Protein composition of the vitelline membrane of freshly laid hen eggs

The vitelline membrane is an acellular protein layer that separates the yolk from the egg white. Its inner layer forms around the oocyte in the ovary from zona pellucida glycoproteins. Its outer layer is added in the oviduct and is rich in egg-white-type proteins such as lysozyme, ovomucin and vitelline membrane outer layer protein 1. Membranes were peeled from freshly laid eggs of 71–73-week-old Lohmann Tradition hens, washed free of yolk and adhering white, freeze-dried, solubilized and pooled four eggs at a time before GeLC-MS/MS.

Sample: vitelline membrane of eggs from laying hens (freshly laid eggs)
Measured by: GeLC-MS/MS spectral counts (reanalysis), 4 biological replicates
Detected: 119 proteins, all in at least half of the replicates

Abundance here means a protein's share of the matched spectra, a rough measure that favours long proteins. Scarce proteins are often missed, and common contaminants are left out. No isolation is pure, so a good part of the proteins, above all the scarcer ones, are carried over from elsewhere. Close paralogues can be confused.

rank	id	protein id	description	abundance (%)	detected in
1	LYZ	P00698	Lysozyme C	16	4/4
2	ZP3	P79762	Zona pellucida sperm-binding protein 3	11	4/4
3	ZP1	A0A8V0Z7G6	Zona pellucida glycoprotein 1	6.8	4/4
4	VMO1	P41366	Vitelline membrane outer layer protein 1	4.6	4/4
5	OVALX	A0A8V0YAS0	Ovalbumin-related protein X (SERPINB14C)	4.4	4/4
6	OVOA	A0A8V1A1T7	Ovomucin, alpha subunit	4.2	4/4
7	SERPINB14	P01012	Ovalbumin	4	4/4
8	MUC5ACL	A0A8V0ZTK4	VWFD domain-containing protein	3.5	4/4
9	A2ML1	A0A8V0ZQ48	Alpha-2-macroglobulin like 1	3.3	4/4
10	OLFML3	Q25C36	Olfactomedin-like protein 3	2.2	4/4
11	VTG2	P02845	Vitellogenin-2	2.2	4/4
12	SLIT2	A0A8V0Y6V4	Slit homolog 2 protein	2.1	4/4
13	P02789	P02789	Ovotransferrin	2.1	4/4
14	GAL11	Q6IV20	Gallinacin-11	1.7	4/4
15	PIGR	A0A8V1ACV0	Polymeric immunoglobulin receptor	1.7	4/4
16	UMOD	A0A8V0ZX78	Uromodulin	1.6	4/4
17	ACTG1	Q5ZMQ2	Actin, cytoplasmic 2	1.5	4/4
18	BPIFB2	A0A8V0YYJ3	BPI fold containing family B member 2	1.5	4/4
19	A0A8V0ZRJ7	A0A8V0ZRJ7	Mucin 6, oligomeric mucus/gel-forming	1.5	4/4
20	PTN	P32760	Pleiotrophin	1.3	4/4
21	WFDC2	A0A8V0YTD7	WAP four-disulfide core domain 2	1.2	4/4
22	TIMP3	P26652	Metalloproteinase inhibitor 3	1.1	4/4
23	HEP21	Q8AV77	Hep21 protein	1.1	4/4
24	OCX32	C7G541	Ovocalyxin-32	1.1	4/4
25	A0A8M0FGD4	A0A8M0FGD4	Chicken beta-microseminoprotein-like 3	0.98	4/4
26	VTG1	P87498	Vitellogenin-1	0.97	4/4
27	CLU	A0A8V0Y0J2	Clusterin	0.97	4/4
28	SERPINB14B	P01014	Ovalbumin-related protein Y	0.88	4/4
29	P01875	P01875	Ig mu chain C region	0.82	4/4
30	P20763	P20763	Ig lambda chain C region	0.77	4/4
31	G2	I0J174	OvoglobulinG2 type AB	0.66	4/4
32	A0A8V0XHB9	A0A8V0XHB9	Ig-like domain-containing protein	0.62	4/4
33	COCH	O42163	Cochlin	0.6	4/4
34	A0A8V0XEJ5	A0A8V0XEJ5	Ig-like domain-containing protein	0.55	4/4
35	P02659	P02659	Apovitellenin-1	0.54	4/4
36	ATP1A1	P09572	Sodium/potassium-transporting ATPase subunit alpha-1	0.48	4/4
37	CD163L	A0A8V0XR98	Soluble scavenger receptor cysteine-rich domain-containing protein SSC5D	0.39	4/4
38	A0A0K0PUH6	A0A0K0PUH6	Retinoic acid receptor responder protein 2	0.39	4/4
39	A0A8V1A049	A0A8V1A049	Mucin-5AC	0.34	4/4
40	TNC	P10039	Tenascin	0.34	4/4
41	TUBA1A	P02552	Tubulin alpha-1A chain	0.32	4/4
42	GPX3	A0A8V0YPP2	Glutathione peroxidase	0.32	4/4
43	O42390	O42390	Transforming growth factor-beta-induced protein ig-h3	0.3	4/4
44	SERPINE2	A0A8V1ACC3	Serpin family E member 2	0.29	4/4
45	TF	A0A8V0ZZF1	Ovotransferrin	0.27	4/4
46	GAPDH	P00356	Glyceraldehyde-3-phosphate dehydrogenase	0.25	4/4
47	SPINK5	P10184	Ovoinhibitor	0.24	4/4
48	MSN	A0A1D5NYK7	Moesin	0.19	4/4
49	P09244	P09244	Tubulin beta-7 chain	0.19	4/4
50	PKLR	A0A8V0ZG96	Pyruvate kinase	0.18	4/4
51	OC17	V5NUE7	Ovocleidin-17	0.16	4/4
52	FLNB	A0A1D5NYG3	Filamin B	0.15	4/4
53	AGRN	P31696	Agrin	0.15	4/4
54	FRZB	Q9IA95	Secreted frizzled-related protein 3	0.14	4/4
55	EEF1A	Q90835	Elongation factor 1-alpha 1	0.13	4/4
56	A0A8V0ZVP0	A0A8V0ZVP0	Ig-like domain-containing protein	0.13	4/4
57	EEF2	Q90705	Elongation factor 2	0.13	4/4
58	P20740	P20740	Ovostatin	0.13	4/4
59	ACE	Q10751	Angiotensin-converting enzyme	0.13	4/4
60	ATP1A2	P24797	Sodium/potassium-transporting ATPase subunit alpha-2	0.13	4/4
61	ALB	P19121	Albumin	0.12	3/4
62	Q7LZ77	Q7LZ77	Apolipoprotein B-100	0.12	4/4
63	APOB	P11682	Apolipoprotein B	0.11	4/4
64	ZP3L2	A0A8V0ZDY9	Zona pellucida sperm-binding protein 3	0.11	4/4
65	FST	Q90844	Follistatin	0.11	4/4
66	ATP1B1	P08251	Sodium/potassium-transporting ATPase subunit beta-1	0.1	4/4
67	A0A8V0XEJ0	A0A8V0XEJ0	Ig-like domain-containing protein	0.097	4/4
68	A0A8V0XL71	A0A8V0XL71	Ig-like domain-containing protein	0.089	4/4
69	P09206	P09206	Tubulin beta-3 chain	0.088	4/4
70	TNFRSF6B	A0A8V1A134	TNF receptor superfamily member 6b	0.083	4/4
71	GNAQ	Q5F3B5	Guanine nucleotide-binding protein subunit alpha	0.079	4/4
72	A0A8V0XA34	A0A8V0XA34	Ig-like domain-containing protein	0.074	4/4
73	A0A8V0ZZD4	A0A8V0ZZD4	Ig-like domain-containing protein	0.074	4/4
74	D0EKR3	D0EKR3	Peptidyl-prolyl cis-trans isomerase	0.071	4/4
75	A0A8V0ZQJ6	A0A8V0ZQJ6	Collagen alpha-1(XVIII) chain	0.071	4/4
76	EXFABP	P21760	Extracellular fatty acid-binding protein	0.071	4/4
77	RPS27A	P79781	Ubiquitin-ribosomal protein eS31 fusion protein	0.068	4/4
78	OvoDA1-2	A0A8V0Y3V9	Ovodefensin A2	0.065	3/4
79	JCHAIN	E1BY93	Joining chain of multimeric IgA and IgM	0.062	4/4
80	CNN3	A0A1L1RWF6	Calponin	0.055	4/4
81	SPON1	Q9W770	Spondin-1	0.055	4/4
82	LRRN4	A0A8V0Z6Z2	Leucine rich repeat neuronal 4	0.055	4/4
83	Q90773	Q90773	Protein CEPU-1	0.053	4/4
84	PLOD1	P24802	Procollagen-lysine,2-oxoglutarate 5-dioxygenase 1	0.053	4/4
85	A0A8V0XAD3	A0A8V0XAD3	Ig-like domain-containing protein	0.052	4/4
86	SERPINF1	A0A8V1AK00	Serpin family F member 1	0.045	3/4
87	APOD	A0A8V0YU84	Apolipoprotein D	0.044	4/4
88	A0A8V0ZJ05	A0A8V0ZJ05	Zona pellucida sperm-binding protein 3	0.044	4/4
89	HSPG2	A0A8V0Z3S9	Basement membrane-specific heparan sulfate proteoglycan core protein	0.044	4/4
90	HSPA8	O73885	Heat shock cognate 71 kDa protein	0.044	3/4
91	HSP90AA1	P11501	Heat shock protein HSP 90-alpha	0.044	3/4
92	A0A8V0ZZJ1	A0A8V0ZZJ1	Ig-like domain-containing protein	0.043	3/4
93	RCJMB04_8d24	Q5ZL15	Uncharacterized protein	0.037	4/4
94	YWHAQ	Q5ZMD1	14-3-3 protein theta	0.037	3/4
95	LDHB	P00337	L-lactate dehydrogenase B chain	0.037	4/4
96	ACTN1	P05094	Alpha-actinin-1	0.037	4/4
97	UXS1	E1BV28	UDP-glucuronic acid decarboxylase 1	0.037	4/4
98	VTN	O12945	Vitronectin	0.037	4/4
99	COTL1	C7G537	Coactosin-like protein	0.037	4/4
100	SEMA3C	O42236	Semaphorin-3C	0.036	3/4
101	CDC42	Q90694	Cell division control protein 42 homolog	0.036	4/4
102	DSTN	P18359	Destrin	0.036	4/4
103	A0A8V0XDT2	A0A8V0XDT2	Ig-like domain-containing protein	0.034	3/4
104	IQGAP2	A0A8V0Y7K9	IQ motif containing GTPase activating protein 2	0.034	4/4
105	HSPA5	Q90593	Endoplasmic reticulum chaperone BiP	0.028	3/4
106	C8G	A0A8V1A8R6	Complement C8 gamma chain	0.026	3/4
107	PTGDS	A0A8V1A8R1	Prostaglandin-H2 D-isomerase	0.026	3/4
108	CLTC	A0A8V1ABS2	Clathrin heavy chain	0.026	4/4
109	PLBD1	A0A8V0Y3T8	Phospholipase B-like	0.025	2/4
110	PGK	P51903	Phosphoglycerate kinase	0.018	3/4
111	PRDX1	P0CB50	Peroxiredoxin-1	0.017	2/4
112	A0A8V0Z816	A0A8V0Z816	Egg-white cystatin	0.017	2/4
113	A0A8V0ZZH6	A0A8V0ZZH6	Ig-like domain-containing protein	0.017	2/4
114	RCJMB04_3g13	Q5ZM17	EHD3 protein	0.017	2/4
115	OVCH2	A0A8V0ZIX6	Ovochymase 1	0.017	2/4
116	EIF4A2	Q8JFP1	Eukaryotic initiation factor 4A-II	0.017	2/4
117	COL18A1	A0A8V0YMR4	Collagen alpha-1(XVIII) chain	0.0092	2/4
118	SULF2	A0A8V0ZYN4	Sulfatase 2	0.0085	2/4
119	CALR	A0A8V0X980	Calreticulin	0.0085	2/4

Lysozyme leads the list, followed by the inner-layer zona pellucida proteins ZP3 and ZP1 and the outer-layer protein VMO1, then ovalbumin-related protein X and the outer-layer component ovomucin alpha. Ovalbumin, ovotransferrin and other egg white proteins, along with yolk vitellogenins, are also detected, which fits a membrane that sits between albumen and yolk. Values are each protein's share of all spectra in the sample, not amounts, and spectral counts favour large, abundant proteins, so ranks are only a rough guide to amount.